== Chlorocebus sabaeus Pseudouridine synthase 7 (PUS7) ==

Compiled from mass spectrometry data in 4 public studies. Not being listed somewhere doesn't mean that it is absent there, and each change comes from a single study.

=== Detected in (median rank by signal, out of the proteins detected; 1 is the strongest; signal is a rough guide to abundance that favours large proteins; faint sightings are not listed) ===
* COS-7 cells — no. 1600 of 7900 (1 study)
* Vero E6 cells (Chlorocebus sabaeus with Severe acute respiratory syndrome coronavirus 2) — no. 2700 of 4400 (3 studies, 1500 to 3400)
* Vero E6 cells — no. 3500 of 6100 (1 study)